== Tc00.1047053503593.10, Eukaryotic translation initiation factor eIF-4E, putative, Trypanosoma cruzi [Q4D511] ==

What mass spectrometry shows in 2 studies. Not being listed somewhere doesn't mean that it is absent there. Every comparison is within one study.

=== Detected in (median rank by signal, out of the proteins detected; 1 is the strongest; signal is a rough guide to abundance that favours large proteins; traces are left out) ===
- cultured cells: rank 840 of 1900 (1 study)
- amastigotes: rank 1800 of 4700 (1 study)
- trypomastigotes: rank 1900 of 3400 (1 study)
- epimastigotes: rank 5000 of 7500 (1 study)